## Epdr1 (Mammalian ependymin-related protein 1), Rattus norvegicus [Q5XII0]

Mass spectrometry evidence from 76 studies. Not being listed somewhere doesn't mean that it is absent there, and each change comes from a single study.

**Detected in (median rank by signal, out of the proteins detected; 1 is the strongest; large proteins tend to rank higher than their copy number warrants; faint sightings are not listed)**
trigeminal ganglion	#370 of 4800 (1 study)
spinal cord	#760 of 5500 (4 studies, 360 to 2700)
cultured neuronal cells	#820 of 6300 (1 study)
oligodendrocyte precursor cells	#610 of 3400 (1 study)
C6 cells	#400 of 1300 (1 study)
cerebral cortex	#730 of 3900 (1 study)
cerebrospinal fluid	#330 of 730 (2 studies, 280 to 380)
brain	#780 of 3300 (7 studies, 410 to 1300)
ependymal cells	#500 of 1100 (1 study)
bone marrow mesenchymal stromal cells	#1300 of 7300 (1 study)
right atrium	#1200 of 5700 (1 study)
atrial cardiomyocytes	#1000 of 4400 (1 study)
spinal dorsal horn	#650 of 1700 (1 study)
left atrium	#1300 of 5600 (1 study)
left ventricle	#1300 of 5400 (1 study)
PC12 cells	#1100 of 3700 (2 studies, 600 to 1600)
skeletal muscle	#920 of 2600 (2 studies, 900 to 940)
frontal cortex	#1400 of 5800 (2 studies, 660 to 2200)
heart	#1300 of 4100 (10 studies, middle half 1100 to 1800)
cochlea	#890 of 2000 (1 study)
medial amygdala	#1400 of 4500 (1 study)
right ventricle	#1600 of 5300 (1 study)
Sertoli cells	#1400 of 4400 (1 study)
muscle	#820 of 1400 (1 study)
NR8383 cells	#1900 of 6000 (1 study)
R28 cells	#1700 of 4200 (1 study)
visual cortex	#1100 of 1900 (1 study)
heart left ventricle	#1500 of 3300 (4 studies, 1000 to 1900)
lateral septum	#1700 of 3800 (1 study)
nucleus accumbens	#2100 of 5900 (2 studies, 1700 to 2600)
cardiomyocyte-neuron co-culture	#1400 of 2500 (1 study)
INS-1 cells	#2000 of 5000 (1 study)
RCS cells	#1600 of 3400 (1 study)
INS-1 832/13 cells	#1700 of 3200 (1 study)
neocortex	#1700 of 3300 (1 study)
hippocampus	#2100 of 4600 (8 studies, middle half 1600 to 3100)
cardiomyocytes	#2100 of 4000 (3 studies, 930 to 2900)
spleen	#1700 of 2600 (1 study)
lung	#3000 of 7600 (2 studies, 2600 to 3300)
INS-1E cells	#2800 of 6300 (2 studies, 1500 to 4100)
neurointermediate lobe of pituitary	#3000 of 7400 (2 studies, 2500 to 3600)
heart primordium	#3700 of 7200 (1 study)
medial prefrontal cortex	#3100 of 4500 (1 study)
cortical neurons	#3100 of 4700 (1 study)
primitive heart tube	#4200 of 7100 (1 study)

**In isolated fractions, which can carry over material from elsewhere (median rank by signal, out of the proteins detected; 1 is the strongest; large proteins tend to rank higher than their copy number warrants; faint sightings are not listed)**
cultured neuronal cells, culture medium	#280 of 2900 (1 study)
frontal cortex, synaptosomes	#1700 of 6700 (1 study)
INS-1E cells, membranes	#2300 of 9300 (1 study)

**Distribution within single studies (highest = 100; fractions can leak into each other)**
heart 100, brain 90, skeletal muscle 44, spleen 12, down to liver 6
skeletal muscle 100, lung 24, testis 10
tumor cell spheroids 100, microvascular fragment spheroids 47, angiotumoroids 25
fractions of INS-1E cells: membranes 100, whole 40, nucleus 22, cytoplasm 6

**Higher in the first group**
3 days of differentiation vs undifferentiated myoblasts [membrane-enriched fraction of rat L6 myoblast cell line differentiated into myotubes]: 1.7-fold (n=3)
7-day myotubes vs undifferentiated myoblasts [membrane-enriched fraction of rat L6 myoblast cell line differentiated into myotubes]: 1.6-fold (n=3)
3D spheroid culture vs 2D monolayer culture [primary cells from DMBA-induced mammary tumours of female Wistar rats, expanded in culture]: 1.6-fold (n=5)

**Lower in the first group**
angiotumoroid (tumor cells plus microvascular fragments) vs tumor cell spheroid [angiotumoroids of primary rat breast tumor cells co-cultured with adipose-derived microvascular fragments in low-attachment culture vs spheroids of primary rat breast tumor cells grown in low-attachment culture]: 3.2-fold (n=4)
angiotumoroid (tumor cells plus microvascular fragments) vs microvascular fragment spheroid [angiotumoroids of primary rat breast tumor cells co-cultured with adipose-derived microvascular fragments in low-attachment culture vs spheroids of rat adipose-derived microvascular fragments grown in low-attachment culture]: 1.8-fold (n=4)
NHE6 knockout vs wild type [hippocampus of 8.5-month-old male rats]: 1.7-fold (n=7)
Tbx18 transduction vs GFP transduction [neonatal rat ventricular myocytes in culture]: 1.4-fold (n=5)

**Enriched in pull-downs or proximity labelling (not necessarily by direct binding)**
UV crosslinking vs no UV, after pacSph labelling [streptavidin pull-downs of pacSph-labelled sphingolipid-protein complexes from Sgpl1-knockout rat Ins1E cells]: 55-fold (n=4, technical repeats)

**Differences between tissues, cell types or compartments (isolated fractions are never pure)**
cytoplasm vs total lysate [Rattus norvegicus INS-1E cells]: 9.3-fold lower (n=3)
membrane fraction vs total lysate [Rattus norvegicus INS-1E cells]: 1.9-fold higher (n=3)
nucleus vs total lysate [Rattus norvegicus INS-1E cells]: 1.8-fold lower (n=3)
liver vs brain [Rattus norvegicus]: 15-fold lower (n=8, technical repeats)
skeletal muscle vs liver, both fresh frozen [Rattus norvegicus]: 16-fold higher (n=4)